## Schizosaccharomyces pombe taf5, SAGA complex/transcription factor TFIID complex subunit Taf5

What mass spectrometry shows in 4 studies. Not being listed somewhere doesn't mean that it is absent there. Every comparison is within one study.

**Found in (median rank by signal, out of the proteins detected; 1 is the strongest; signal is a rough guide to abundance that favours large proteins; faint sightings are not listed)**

- cultured cells: #1600 of 3600 (1 study)

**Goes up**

- Schizosaccharomyces pombe whole-cell lysates; phosphate-free medium for 12 h vs before starvation: 1.3x
- Schizosaccharomyces pombe whole-cell lysates; phosphate-free medium for 24 h vs before starvation: 1.7x

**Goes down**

- culture medium of Schizosaccharomyces pombe cells grown in defined synthetic medium for 12 h; phosphate starvation for 12 h vs phosphate-replete medium: 1.8x (n=3)

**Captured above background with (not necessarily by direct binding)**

- anti-HA pull-downs from fission yeast cells; Ino80-3HA pull-down vs untagged control: quantified only in Ino80-HA bait (n=3)